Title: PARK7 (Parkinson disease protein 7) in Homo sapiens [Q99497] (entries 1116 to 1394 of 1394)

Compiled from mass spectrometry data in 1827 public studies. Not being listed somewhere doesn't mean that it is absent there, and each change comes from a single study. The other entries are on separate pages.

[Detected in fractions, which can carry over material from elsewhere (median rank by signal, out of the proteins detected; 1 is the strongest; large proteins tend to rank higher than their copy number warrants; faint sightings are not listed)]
hemodialysis filter membrane eluate, eluate; #210 of 1000 (1 study)
neutrophils, neutrophil extracellular traps; #170 of 640 (1 study)
platelets, extracellular vesicles; #190 of 810 (1 study)
HCT116 cells, extracellular vesicles; #280 of 1800 (1 study)
brain, sarkosyl-insoluble fraction; #330 of 2500 (1 study)
kidney organoids, extracellular matrix; #400 of 3500 (1 study)
MCF10A cells, extracellular vesicles; #300 of 2100 (1 study)
16HBE14o- cells, microvesicles (Homo sapiens with Mycobacteroides abscessus); #450 of 4500 (1 study)
stomach, ultrafiltrate below 10 kDa; #280 of 1700 (1 study)
MOLM-14 cells, extracellular vesicles; #360 of 2800 (1 study)
umbilical vein endothelial cells, mitochondria (Homo sapiens with Acinetobacter baumannii); #350 of 2600 (1 study)
1411H cells, culture medium; #220 of 990 (1 study)
fibroblasts, mitochondria-enriched membranes; #380 of 3100 (1 study)
fibroblasts, culture medium; #250 of 1300 (1 study)
MDA-MB-231 cells, membranes; #460 of 4300 (1 study)
endothelial cell-pericyte junctions, cell-cell junctions; #180 of 630 (1 study)
breast cancer bone metastatic cells, Dact1 condensates; #240 of 1100 (1 study)
H1975 cells, culture medium; #250 of 1200 (1 study)
C91/PL cells, virions (Homo sapiens with Human T-lymphotropic virus 1); #340 of 2100 (1 study)
SW1573 cells, culture medium; #230 of 970 (1 study)
liver, RIPA-insoluble fraction; #290 of 1600 (1 study)
MDA-MB-231 cells, extracellular vesicles; #330 of 1900 (4 studies, 180 to 430)
U2OS cells, mitochondria-enriched membranes; #470 of 3900 (1 study)
Jurkat cells, SMA-resistant membranes; #300 of 1500 (1 study)
vascular smooth muscle cells, extracellular vesicles; #480 of 3900 (1 study)
HEK293T cells, mitochondria; #410 of 2700 (2 studies, 380 to 440)
substantia nigra, synaptosomes; #260 of 1100 (1 study)
gastric mucus, mucus; #250 of 970 (1 study)
16HBE14o- cells, extracellular vesicles; #230 of 830 (1 study)
cancer-associated myofibroblasts, culture medium; #260 of 1000 (1 study)
ascites, extracellular vesicles; #440 of 2900 (1 study)
virions (Human betaherpesvirus 5 with Homo sapiens); #430 of 2800 (1 study)
MCF-7 cells, extracellular vesicles; #380 of 2100 (3 studies, 340 to 400)
mesenchymal stem cells, culture medium; #260 of 950 (1 study)
blood plasma, extracellular vesicles; #360 of 1800 (2 studies, 160 to 560)
BJAB cells, cell surface; #260 of 940 (1 study)
trophectoderm stem cells, extracellular vesicles; #400 of 2300 (1 study)
HCT116 cells, membranes; #480 of 3100 (2 studies, 440 to 520)
OE21 cells, culture medium; #300 of 1200 (1 study)
urine, extracellular vesicles; #360 of 1700 (6 studies, 72 to 760)
SH-SY5Y cells, plasma membrane; #590 of 4600 (1 study)
pancreatic cancer cell lines, nucleus; #460 of 2800 (1 study)
NLF cells, plasma membrane; #580 of 4300 (1 study)
IMR-5 cells, plasma membrane; #590 of 4500 (1 study)
16HBE14o- cells, microvesicles; #550 of 3800 (1 study)
blood plasma, depleted of abundant proteins; #420 of 2200 (6 studies, 170 to 660)
NCI-H358 tumoroids, extracellular matrix extract; #450 of 2500 (1 study)
carotid atherosclerotic plaque, extracellular vesicles; #270 of 900 (1 study)
SU-DHL-5 cells, chromatin; #530 of 3400 (1 study)
cerebral organoids, extracellular vesicles; #320 of 1300 (1 study)
A549 cells, late endosomes (Homo sapiens with Influenza A virus); #780 of 7200 (1 study)
K562 cells, mitochondria insoluble fraction; #480 of 2700 (1 study)
DOK cells, migrasomes; #440 of 2300 (1 study)
PC-3 cells, extracellular vesicles; #570 of 3600 (1 study)
glomerulus, cellular fraction; #450 of 2300 (1 study)
K562 cells, extracellular vesicles; #400 of 1700 (2 studies, 290 to 510)
HEK293T cells, culture medium; #380 of 1600 (1 study)
U2OS cells, mitochondrial membranes; #580 of 3600 (1 study)
cardiac progenitor cells, extracellular vesicles; #350 of 1300 (1 study)
HL-60 cells, SMA-resistant membranes; #360 of 1400 (1 study)
induced pluripotent stem cells, mitochondria-enriched membranes; #570 of 3300 (1 study)
HEK293 cells, mitochondria; #530 of 2900 (7 studies, 340 to 950)
IMR-90 cells, soluble fraction; #840 of 7100 (1 study)
Ewing sarcoma xenograft tumors, plasma membrane (Homo sapiens with Mus musculus); #430 of 1800 (1 study)
COLO 205 cells, extracellular vesicles; #460 of 2100 (1 study)
HEK293T cells, extracellular vesicles; #500 of 2300 (4 studies, 330 to 570)
neuroblastoma xenograft, plasma membrane; #680 of 4300 (1 study)
KU812 cells, RNA-binding proteome; #390 of 1400 (1 study)
HIPEC cells, extracellular vesicles (Homo sapiens with Human betaherpesvirus 5); #500 of 2300 (1 study)
aorta, anion exchange late peak; #430 of 1700 (1 study)
brain microvascular endothelial cells, extracellular vesicles; #420 of 1500 (1 study)
MOLM-13 cells, mitochondria; #500 of 2100 (1 study)
aorta, heparin cation exchange peak; #480 of 1900 (1 study)
HIPEC cells, extracellular vesicles; #540 of 2200 (1 study)
HEK293F cells, sucrose cushion pellet; #520 of 2000 (1 study)
LoVo cells, extracellular vesicles; #520 of 2000 (1 study)
iPSC-derived cortical neurons, insoluble fraction; #670 of 3200 (1 study)
middle frontal gyrus, membranes; #490 of 1700 (1 study)
liver, low-speed pellet; #730 of 3600 (1 study)
HAP1 cells, mitochondria; #650 of 2700 (1 study)
NCCIT cells, membranes; #720 of 3400 (1 study)
MCF7 cells, membrane and organelle fraction; #530 of 1800 (1 study)
HEK293T cells, microsomes; #1000 of 6400 (1 study)
SK-N-BE(2)-C cells, plasma membrane; #890 of 4900 (1 study)
umbilical vein endothelial cells, mitochondria; #690 of 2900 (1 study)
BLaER1 cells, chromatin; #890 of 4800 (1 study)
U2OS cells, microtubule-enriched residue; #700 of 2800 (1 study)
retinal pigment epithelium, mitochondria-enriched fraction; #860 of 4100 (1 study)
naive pluripotent stem cells, chromatin; #1000 of 5600 (1 study)
LNCaP cells, extracellular vesicles; #830 of 3800 (1 study)
Huh7 cells, cytoplasm; #1100 of 5700 (1 study)
A549 cells, early endosomes (Homo sapiens with Influenza A virus); #1300 of 7400 (1 study)
H1299 cells, nuclear inclusions; #860 of 3300 (1 study)
engineered vascular tissue, ECM-enriched extract (guanidine); #1400 of 7800 (1 study)
NB-EBC1 cells, plasma membrane; #1100 of 5000 (1 study)
liver, microsomes; #970 of 3800 (1 study)
brain white matter, myelin; #1300 of 4600 (1 study)
glioblastoma cells, mitochondria-associated membranes; #1700 of 7500 (1 study)
angular gyrus, sarkosyl-insoluble fraction; #2100 of 7500 (1 study)

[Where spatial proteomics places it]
cytosol; U2OS cells, Flp-In 293 cells, SGBS adipocytes, SGBS preadipocytes, THP-1 cells, HaCaT cells, CFBE41o- cells, A549 cells
mitochondrion; MRC-5 cells, fibroblasts, iNeurons

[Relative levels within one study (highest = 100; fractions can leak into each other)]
haematopoietic and lymphoid cancer cell lines 100, skin cancer cell lines 61, prostate cancer cell lines 58, stomach cancer cell lines 53, down to upper aerodigestive tract cancer cell lines 29
hepatocytes 100, liver sinusoidal endothelial cells 39, Kupffer cells 38, hepatic stellate cells 21
ECRF24 cells 100, Caki-1 cells 100, ACHN cells 98, A-498 cells 78, down to Caki-2 cells 4
HEL92.1.7 cells 100, SET-2 cells 72, Mono-Mac-6 cells 72, OCI-AML3 cells 70, down to OCI-AML2 cells 33
TT cells 100, KYSE-270 cells 56, COR-L24 cells 50, SU.86.86 cells 47
Hs 766T cells 100, MIA PaCa-2 cells 74, AsPC-1 cells 64, PL45 cells 37
fractions of trophectoderm stem cells: whole 100, extracellular vesicles 56, nanovesicles 8
adipocytes 100, white adipose tissue 36, stromal vascular fraction 30
SNU-387 cells 100, PLC/PRF/5 cells 92, SNU-182 cells 80, HLE cells 77, down to PH5CH hepatocytes 45
HPAC cells 100, SW1990 cells 94, PANC-1 cells 57, AsPC-1 cells 46, down to Panc 10.05 cells 36
SNU-387 cells 100, PLC/PRF/5 cells 93, SNU-182 cells 81, HLE cells 77, down to PH5CH cells 45
astrocytes 100, GIN28 cells 94, GIN31 cells 64, GIN8 cells 41
GIN28 cells membranes 100, astrocytes membranes 61, GIN31 cells membranes 54, GIN8 cells membranes 40
KURAMOCHI cells 100, NIH:OVCAR-3 cells 83, OVSAHO cells 76, SK-OV-3 cells 54, down to JHOC-5 cells 26
red blood cells 100, reticulocytes 48, bone marrow reticulocytes 19
fractions of neural stem cells: cytosol 100, whole 83, nucleus 26
K562 cells 100, MOLM-16 cells 92, NOMO-1 cells 40
BT-549 cells 100, MCF10A cells 76, MDA-MB-231 cells 49
fractions of HEK293T cells: whole 100, microsomes 69, REEP5-positive ER membrane vesicles 32
fractions of HEK293T cells: whole 100, microsomes 63, SEC61b-positive ER membrane vesicles 49
fractions of aorta: whole extract 100, anion exchange early peak 16, anion exchange late peak 12
fractions of aorta: whole extract 100, heparin cation exchange peak 14, anion exchange late peak 13
fractions of MDA-MB-231 cells: motile vesicles 100, large extracellular vesicles 89, blebbisomes 76, small extracellular vesicles 24

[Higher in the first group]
vemurafenib (24 h) vs untreated — human A375 melanoma cells — 1.7-fold (n=3)
about 31-33 weeks vs about 20 weeks of gestation — albumin-depleted amniotic fluid from pregnant women — 1.3-fold (n=7)
SARS-CoV-2 infection vs mock — primary human brain astrocytes cultured from healthy cortical tissue — 1.3-fold (n=3)
24 h after induction vs uninduced, both DMSO vehicle — chromatin fraction of human BLaER1 cells — 1.7-fold (n=3)
activated platelet-rich plasma vs platelet-poor plasma — blood plasma fractions of elderly patients after depletion of abundant proteins — 1.9-fold (n=32)
COVID-19 patients vs healthy controls — high-abundance-protein-depleted serum from adult humans — 1.3-fold (n=7)
end of surgery vs before surgery — serum of patients undergoing elective major surgery — 2.8-fold (n=20)
SARS-CoV-2 infection (24 h) vs mock — human Calu-3 cells — 1.5-fold (n=3)
day 25 vs day 0 of differentiation — human cerebral organoids derived from stem cells — 1.3-fold (n=4)
day 43 vs day 0 of differentiation — human cerebral organoids derived from stem cells — 1.8-fold (n=4)
day 70 vs day 0 of differentiation — human cerebral organoids derived from stem cells — 2.6-fold (n=4)
day 120 vs day 0 of differentiation — human cerebral organoids derived from stem cells — 2.8-fold (n=4)
0.1% blood spike-in vs no blood — cerebrospinal fluid from human donors — 3.9-fold (n=4)
1% blood spike-in vs no blood — cerebrospinal fluid from human donors — 8.2-fold (n=4)
L37AY40A mutant anastellin (30 µM, 24 h) vs untreated — conditioned basal media from primary human coronary artery smooth muscle cells — 1.8-fold (n=3)
cortical organoids (IDMA medium) vs undifferentiated iPSCs — 10-week cortical organoids differentiated from human induced pluripotent stem cells vs human induced pluripotent stem cells (UCLiOO017-A-1 line) — 1.7-fold (n=3)
120 days of differentiation vs undifferentiated stem cells — human neocortex-derived neuroepithelial stem cell cultures — 1.6-fold (n=2)
PARK7 re-expression vs empty lentivirus, in PARK7 knockout cells — human HCT116 colorectal cancer cells — 720-fold (n=4)
E326K GCase overexpression vs empty vector — human Flp-In T-REx HEK293 cells inducibly expressing V5-FLAG-tagged GCase or empty vector — 1.4-fold (n=2)
ATPAF1, ATPAF2 and FMC1 triple knockout vs wild type — mitoplasts from human HEK293 cells — 1.6-fold (n=2)
TSPAN2 overexpression vs CD63 overexpression — extracellular vesicles from human HEK-293T cells — 2.1-fold (n=3)
SARS-CoV infection (48 h) vs mock — human Huh7 hepatoma cells — 1.3-fold (n=3)
Zika virus infection vs mock, in empty-vector control cells — human Huh7.5 hepatoma cells transduced with lentivirus — 1.9-fold (n=4)
day 10 vs day 0 of neuronal differentiation — H9 human embryonic stem cells differentiating into induced neurons by NGN2 induction — 1.3-fold (n=2)
day 12 vs day 0 of neuronal differentiation — H9 human embryonic stem cells differentiating into induced neurons by NGN2 induction — 1.3-fold (n=2)
day 40 neurons vs undifferentiated iPSCs — human iPSC-derived NGN2-induced glial-free excitatory neurons (igNeurons) differentiated from iPSCs — 1.5-fold (n=3)
day 10 of neuronal differentiation vs undifferentiated iPSCs — human KOLF2.1J iPSCs differentiated into neurons in culture — 2.6-fold (n=5)
day 14 of neuronal differentiation vs undifferentiated iPSCs — human KOLF2.1J iPSCs differentiated into neurons in culture — 2.9-fold (n=5)
day 21 of neuronal differentiation vs undifferentiated iPSCs — human KOLF2.1J iPSCs differentiated into neurons in culture — 3-fold (n=5)
day 28 of neuronal differentiation vs undifferentiated iPSCs — human KOLF2.1J iPSCs differentiated into neurons in culture — 2.7-fold (n=5)
ATP6V1E1 knockdown vs non-targeting control — lysosomes isolated by Lyso-IP from human K562 CRISPRi cells (total lysosomal extract) — 1.7-fold (n=3)
day 34 vs day 22 of differentiation — kidney organoids differentiated from human induced pluripotent stem cells — 1.7-fold (n=3)
differentiation day 4 (96 h) vs proliferating myoblasts (day -1) — immortalized human KM155C25 skeletal muscle satellite cells — 1.4-fold (n=3)
LNCaP prostate cancer cells vs benign RWPE-1 cells, both in MEM — human LNCaP prostate cancer cells vs human RWPE-1 benign prostate epithelial cells — 1.7-fold (n=3)
CL1-5 cell line vs CL1-0 cell line — membrane proteins from human lung adenocarcinoma cell lines — 2-fold (n=3)
palbociclib (7 days) vs DMSO — serum-free culture medium of human MDA-MB-231 breast cancer cells — 1.6-fold (n=3)
IGF1 supplementation vs none, day 5 of differentiation — primary human myotubes differentiated in culture from skeletal muscle myoblasts in serum-free medium — 2.2-fold (n=4)
IGF1 supplementation vs none, day 8 of differentiation — primary human myotubes differentiated in culture from skeletal muscle myoblasts in serum-free medium — 1.7-fold (n=4)
IGF1 supplementation vs none, day 9 of differentiation — primary human myotubes differentiated in culture from skeletal muscle myoblasts in serum-free medium — 1.7-fold (n=4)
IGF1 supplementation vs none, day 10 of differentiation — primary human myotubes differentiated in culture from skeletal muscle myoblasts in serum-free medium — 2.1-fold (n=4)
day 10 vs day 1 of differentiation, with IGF1 — primary human myotubes differentiated in culture from skeletal muscle myoblasts in serum-free medium — 1.8-fold (n=4)
neural progenitor cells vs pluripotent stem cells — neural progenitor cells differentiated from human induced pluripotent stem cells vs human induced pluripotent stem cells — 1.6-fold (n=6)
cisplatin-induced drug-resistant cells vs parental — single human PC3 prostate cancer cells — 2.2-fold (n=72)
PDIA1 knockdown vs scrambled control — human prostate cancer cells — 2.3-fold (n=5)
erythrocytes vs circulating reticulocytes — human erythrocytes isolated from peripheral blood vs human circulating reticulocytes isolated from peripheral blood — 2.1-fold (n=4)
early-onset Alzheimer's disease vs age-matched cognitively unimpaired younger controls — post-mortem middle temporal lobe grey matter from human donors — 2.4-fold (n=11)
TNF plus cycloheximide (4 h) vs before treatment — culture supernatant of human THP-1 cells — 1.5-fold (n=4)
CKD stage 3 vs healthy controls — urine of adult people — 5.5-fold (n=6)
CKD stage 5 vs healthy controls — urine of adult people — 4-fold (n=6)
reconditioning with whole blood vs decellularized — tissue-engineered human veins — 3.1-fold (n=15)

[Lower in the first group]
TYW2 knockout vs wild type — human A375 melanoma cells — 1.6-fold (n=6)
EBV infection (4 days) vs uninfected — primary B cells isolated from human peripheral blood and cultured — 1.4-fold (n=3)
EBV infection (7 days) vs uninfected — primary B cells isolated from human peripheral blood and cultured — 1.5-fold (n=3)
EBV infection (14 days) vs uninfected — primary B cells isolated from human peripheral blood and cultured — 1.4-fold (n=3)
EBV infection (28 days) vs uninfected — primary B cells isolated from human peripheral blood and cultured — 1.4-fold (n=3)
bone marrow (immature) reticulocytes vs circulating reticulocytes — human bone marrow reticulocytes vs human circulating reticulocytes isolated from peripheral blood — 2.4-fold (n=4)
neoplastic parenchyma vs histologically healthy acinar parenchyma — microdissected parenchymal regions of pancreas from pancreatic ductal adenocarcinoma patients — 1.7-fold (n=9)
CSC-enriched spheroids in serum-free 3D culture vs adherent parental cells in serum-containing medium — human HCT116 colorectal cancer cells — 1.6-fold (n=3)
ATP5MG-tFT vs ILE-Deg-tFT expression — human HEK293 Flp-In T-REx cells — 1.5-fold (n=4)
MG132 vs DMSO in complete medium — human HEK293T cells — 1.5-fold (n=4)
MG132 vs DMSO in cysteine-free medium — human HEK293T cells — 1.9-fold (n=4)
day 11 vs day 7 of culture — human hematopoietic stem cells cultured ex vivo — 1.8-fold (n=4)
HCMV infection (72 h) vs mock, in wild-type cells — human HFF-1 foreskin fibroblasts — 1.7-fold (n=4)
HCMV infection (72 h) vs mock, in ZAP knockout cells — human HFF-1 foreskin fibroblasts — 1.6-fold (n=4)
MG132 (from 2 h after infection) vs no MG132, in vaccinia virus infection at 12 h — human HFFF-TERT fibroblasts — 1.6-fold (n=3)
50 µM mitragynine (24 h) vs DMSO vehicle — human HT-29 colorectal adenocarcinoma cells — 1.9-fold (n=5)
Ngn2-induced neurons (18 days) vs hiPSCs — human hiPSC-derived Ngn2-induced neurons vs human hiPSCs — 1.6-fold (n=2)
aneurysm tissue without thrombus vs control aorta — infrarenal abdominal aorta tissue from human adults — 1.9-fold (n=5)
day 5 vs day 0 of doxycycline-induced NGN3 differentiation — human NGN3-inducible iPSC-derived neurons (NGN3m line) differentiated in culture — 1.6-fold (n=3)
day 5 vs day 3 of doxycycline-induced NGN3 differentiation — human NGN3-inducible iPSC-derived neurons (NGN3m line) differentiated in culture — 1.8-fold (n=3)
HSV-1 (MOI 1, 5 days) vs mock infection — human iPSC-derived (KOLF2.1J) neurons differentiated for 21 days — 1.8-fold (n=3)
day 7 of differentiation vs day 0 iPSCs — human Ff-I01 iPSCs differentiated into hepatocyte-like cells in 2D culture — 2.4-fold (n=3)
day 9 of differentiation vs day 0 iPSCs — human Ff-I01 iPSCs differentiated into hepatocyte-like cells in 2D culture — 2.2-fold (n=3)
day 11 of differentiation vs day 0 iPSCs — human Ff-I01 iPSCs differentiated into hepatocyte-like cells in 2D culture — 2.5-fold (n=3)
day 13 of differentiation vs day 0 iPSCs — human Ff-I01 iPSCs differentiated into hepatocyte-like cells in 2D culture — 2.3-fold (n=3); this study has 2 more such comparisons
hepatocellular carcinoma tumor vs adjacent non-tumor tissue — liver tissue from patients with hepatocellular carcinoma — 1.9-fold (n=124)
co-culture with MDA-MB-231 cells (24 h, Transwell) vs culture alone — human MCF7 breast cancer cells — 1.3-fold (n=3)
co-culture with neural progenitor cells vs spheroids alone — human MCF-7 breast cancer cells FACS-sorted from 3D spheroids — 1.4-fold (n=4)
MDA-MB-231 triple-negative breast cancer cells vs non-tumorigenic MCF-10A cells — human MDA-MB-231 breast cancer cells vs human MCF-10A breast epithelial cells — 1.5-fold (n=9)
pancreatoblastoma vs normal — formalin-fixed paraffin-embedded pancreas tissue from people — 1.5-fold (n=9)
pancreatic ductal adenocarcinoma vs normal — formalin-fixed paraffin-embedded pancreas tissue from people — 2-fold (n=9)
day 18 vs day 0 of neuronal induction, 3D culture — human ReNcell neural stem cells differentiated into neurons — 1.4-fold (n=2)
retinoic acid in 10% FBS for 6 days vs undifferentiated — human SH-SY5Y neuroblastoma cells — 1.5-fold (n=3)
2 days after wounding vs 1 day after wounding — full-thickness skin biopsies from leg wounds of healthy older adults — 1.4-fold (n=14)
7 days after wounding vs 1 day after wounding — full-thickness skin biopsies from leg wounds of healthy older adults — 1.4-fold (n=14)
oxaliplatin vs untreated, both with scramble siRNA — human SW620 colorectal cancer cells — 1.9-fold (n=3)
M1 polarisation (IFN-γ and LPS) vs unpolarised M0 — serum-free conditioned medium from PMA-differentiated human THP-1 macrophages — 1.5-fold (n=3)
temozolomide for 6 days vs untreated — human U251 glioblastoma cells under continuous temozolomide treatment — 1.7-fold (n=5)
stage T2-T3 grade 3 vs stage Ta grade 1 tumours — urothelial bladder cancer tissue from patients — 1.8-fold (n=6)

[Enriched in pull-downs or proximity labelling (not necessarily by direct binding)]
FLAG-AK2 pull-down vs empty vector pull-down, both SDA crosslinked in cells — anti-FLAG pull-downs from human 293 cells transfected with FLAG-AK2 vs anti-FLAG pull-downs from human 293 cells transfected with empty vector — 2.2-fold (n=3)
biotin-labelled surface pull-down vs no-biotin control — surface-biotinylated proteins from immortalized human astrocyte cell line — quantified only in Astro biotin (n=3)
nanoparticle set A enrichment vs no nanoparticles — human cerebrospinal fluid peptides in the flow-through of mixed-mode anion exchange glycopeptide enrichment — 5.9-fold (n=2)
nanoparticle set B enrichment vs no nanoparticles — human cerebrospinal fluid peptides in the flow-through of mixed-mode anion exchange glycopeptide enrichment — 4.7-fold (n=2)
TCL1A antibody pull-down vs IgG isotype control — immunoprecipitates from human chronic lymphocytic leukemia cells vs immunoprecipitates from human B-cell lysates — quantified only in CLL TCL1A IP (n=3)
modified AMANZI A RNA pull-down vs sense control RNA pull-down — RNA pull-downs from nuclear extract of human cultured cells — 3.3-fold (n=3)
unmodified AMANZI A RNA pull-down vs sense control RNA pull-down — RNA pull-downs from nuclear extract of human cultured cells — 2.8-fold (n=3)
AMANZI G RNA pull-down vs sense control RNA pull-down — RNA pull-downs from nuclear extract of human cultured cells — 2.7-fold (n=3)
PP1alpha pull-down vs GFP alone — Strep-Tactin pull-downs from human HEK293 Flp-In T-REx cells stably expressing Strep-HA tagged bait proteins — 3.5-fold (n=3)
MTS-APEX2 labelling pull-down vs negative control — streptavidin pull-downs of biotin-labelled proteins from human HEK293 cells expressing mitochondrial matrix-targeted APEX2 — 17-fold (n=3)
FLAG-YARS1 pull-down vs FLAG tag alone — anti-FLAG pull-downs from human HEK293T cells transfected with FLAG-tagged YARS1 vs anti-FLAG pull-downs from human HEK293T cells transfected with FLAG tag only — quantified only in FLAG-YARS1 (n=3)
3xFLAG-SidL-H571A pull-down vs 3xFLAG-GFP pull-down — anti-FLAG pull-downs from human HEK293T cells transfected with 3xFLAG-tagged constructs — 3-fold (n=3)
Kv1.3-TurboID fusion pull-down vs non-TurboID control pull-down — streptavidin pull-downs of biotinylated proteins from human Jurkat T cells — quantified only in Kv1.3-TurboID (n=3)
BioID2-NRBP1 pull-down vs BioID2 alone — streptavidin pull-downs of biotinylated proteins from human MDA-MB-231 cells expressing myc-BioID2, grown with biotin — 4.5-fold (n=3)
IFNAR2-TurboID vs Lyn11-GFP-TurboID, no IFN-α2 — streptavidin pull-downs of biotinylated proteins from human MRC-5/hTERT lung fibroblasts expressing TurboID fusions — 7-fold (n=3)
STAT1-TurboID vs TurboID-GFP, no IFN-α2 — streptavidin pull-downs of biotinylated proteins from human MRC-5/hTERT lung fibroblasts expressing TurboID fusions — 2.5-fold (n=3)
STAT1-TurboID vs TurboID-GFP, both with IFN-α2 for 20 min — streptavidin pull-downs of biotinylated proteins from human MRC-5/hTERT lung fibroblasts expressing TurboID fusions — 2.3-fold (n=3)
STAT1-TurboID vs TurboID-GFP, both with IFN-α2 for 120 min — streptavidin pull-downs of biotinylated proteins from human MRC-5/hTERT lung fibroblasts expressing TurboID fusions — 2.3-fold (n=3)
biotin-labelled surface pull-down vs no-biotin control — surface-biotinylated proteins from human NCH82 glioblastoma cells — quantified only in NCH82 biotin (n=3)
BirA*-KRasG12V pull-down vs BirA* alone, cells on plastic dishes — streptavidin pull-downs from a human pancreatic cell line (KP4, Suit-2 or h6c7) expressing BirA* constructs — quantified only in KRas plastic (n=3)
surface-biotinylated capture vs control capture, hypoxia — streptavidin pull-downs from patient-derived glioblastoma culture U3017MG — quantified only in Surface hypoxia (n=3)
HA-FLAG-CCNF pull-down vs HA-FLAG-TBC1D7 pull-down — anti-HA pull-downs from human SH-SY5Y cells stably expressing HA-FLAG-tagged proteins — 3.7-fold (n=3)
biotin-labelled surface pull-down vs no-biotin control — surface-biotinylated proteins from human U-87 MG glioblastoma cells — quantified only in U87 biotin (n=3)

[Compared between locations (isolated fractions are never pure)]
late vs early endosomes, infected without amphotericin B — Homo sapiens A549 cells — 1.8-fold higher (n=3)
primary adipocytes vs stromal vascular fraction — Homo sapiens — 2.5-fold higher (n=7)
anion exchange late peak vs protein extract — guanidine-HCl extracts of thoracic aortic aneurysm tissue from patients — 6.9-fold lower (n=3)
anion exchange early peak vs protein extract — guanidine-HCl extracts of thoracic aortic aneurysm tissue from patients — 6.1-fold lower (n=3)
heparin cation exchange peak vs protein extract — guanidine-HCl extracts of thoracic aortic aneurysm tissue from patients — 7.5-fold lower (n=4)
density fraction 4 (endo-lysosomal-enriched EVs) vs fraction 1 (plasma membrane-enriched EVs) — extracellular vesicles isolated by density gradient from postmortem brain tissue of individuals with Alzheimer's disease — 2.1-fold lower (n=8)
density fraction 7 (mitochondria-enriched EVs) vs fraction 4 (endo-lysosomal-enriched EVs) — extracellular vesicles isolated by density gradient from postmortem brain tissue of individuals with Alzheimer's disease — 2-fold lower (n=8)
density fraction 8 vs fraction 1 — extracellular vesicles isolated by density gradient from postmortem brain tissue of individuals with Alzheimer's disease — 2.2-fold lower (n=5)
P1 vs P2 subpopulation — small extracellular vesicles from human cardiac progenitor cell cultures, SEC-separated — 1.9-fold higher (n=4)
nucleus vs cytosol, resting cells — Homo sapiens CD4+ T cells — 3.2-fold lower (n=3)
membrane/organelle fraction vs cytosol, resting cells — Homo sapiens CD4+ T cells — 2.6-fold lower (n=3)
artery vs adjacent parenchyma, non-demented control — Homo sapiens — 1.6-fold higher (n=4)
isolated cerebral vessels vs bulk cortical tissue — cortical brain tissue of healthy adult humans — 9.2-fold lower (n=4)
nucleus vs cytoplasm in mock-infected cells — Homo sapiens cultured cells — 4.7-fold lower (n=4)
supermeres vs extracellular vesicle pellet, 2D culture — conditioned medium of human DiFi colorectal cancer cells — 14-fold higher (n=3)
fibroblasts vs embryonic stem cells — Homo sapiens — 2.1-fold lower (n=3)
nuclear vs cytoplasmic fraction, mock-infected — Homo sapiens foreskin fibroblasts — 23-fold lower (n=3)
nuclear fraction vs cytoplasmic fraction — Homo sapiens HEK293F cells — 15-fold lower (n=4)
microsomes vs cell lysate — human HEK293T cells expressing cleavable epitope-tagged REEP5 — 1.6-fold lower (n=3)
microsomes vs cell lysate — human HEK293T cells expressing cleavable epitope-tagged SEC61b — 1.6-fold lower (n=3)
hepatic stellate cells vs hepatocytes — Homo sapiens — 3.5-fold lower (n=3)
HLE cells vs PH5CH hepatocytes — Homo sapiens — 1.6-fold higher (n=3)
HT-29 cells vs iPSCs — Homo sapiens — 1.4-fold higher (n=3)
KURAMOCHI vs CAOV3 cells — Homo sapiens — 2.3-fold higher (n=6)
liver sinusoidal endothelial cells vs hepatocytes — Homo sapiens — 2.2-fold lower (n=3)
MoVes vs small EVs — extracellular vesicles from human MDA-MB-231 breast cancer cells — 4.4-fold higher (n=3)
MDA-MB-453 exosomes vs MCF7 exosomes — Homo sapiens extracellular vesicles — 2.5-fold higher (n=4)
nucleus vs whole cell input — human neural stem cells — 2.8-fold lower (n=4)
nucleus vs cytosol — human neural stem cells — 3.6-fold lower (n=4)
stroma vs tumor epithelium — Homo sapiens — 1.7-fold higher (n=15)
PC3 vs 22RV1 cells, both vehicle controls in full medium — Homo sapiens — 2.1-fold lower (n=2)
large EVs vs small EVs, both from non-demented controls — Homo sapiens prefrontal cortex — 2.8-fold higher (n=3, technical repeats)
red blood cells vs dermal interstitial fluid — Homo sapiens — 5.4-fold higher (n=5)
RKO cells vs iPSCs — Homo sapiens — 1.5-fold higher (n=3)
skull vs pelvis — Homo sapiens — 1.8-fold higher (n=15)
small membrane-bound remnants vs cell lysate — human SW480 colorectal cancer cells — 2.3-fold lower (n=3)
extruded nanovesicles vs whole cell lysate — Homo sapiens trophectoderm stem cells — 14-fold lower (n=5)
extracellular vesicles vs whole cell lysate — Homo sapiens trophectoderm stem cells — 1.6-fold lower (n=6)
purified myelin vs white matter homogenate — Homo sapiens white matter — 11-fold lower (n=2)

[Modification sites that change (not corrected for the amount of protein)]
K148 acetylation (Q99497): HDAC3 knockout with catalytically inactive HDAC3 vs wild type — human HAP1 cells — 1.8-fold lower (n=3)
K182 acetylation (Q99497): HDAC3 knockout with catalytically inactive HDAC3 vs wild type — human HAP1 cells — 1.3-fold lower (n=3)
K93 acetylation (Q99497): HDAC3 knockout with catalytically inactive HDAC3 vs wild type — human HAP1 cells — 1.3-fold lower (n=3)
Y67 phosphotyrosine (Q99497): BTK L528W vs wild-type BTK, both DMSO-treated — human TMD8 lymphoma cells expressing BTK — 1.4-fold higher (n=2)